## PNPT1, Polyribonucleotide nucleotidyltransferase 1, Chlorocebus sabaeus

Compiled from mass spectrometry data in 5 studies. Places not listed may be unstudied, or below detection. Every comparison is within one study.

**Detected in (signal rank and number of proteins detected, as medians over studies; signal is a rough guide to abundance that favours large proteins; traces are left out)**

- Vero E6 cells; rank 330 of 5100 (2 studies, 130 to 520)
- Vero E6 cells (Chlorocebus sabaeus with Severe acute respiratory syndrome coronavirus 2); rank 580 of 4300 (4 studies, 220 to 1100)
- COS-7 cells; rank 1600 of 7900 (1 study)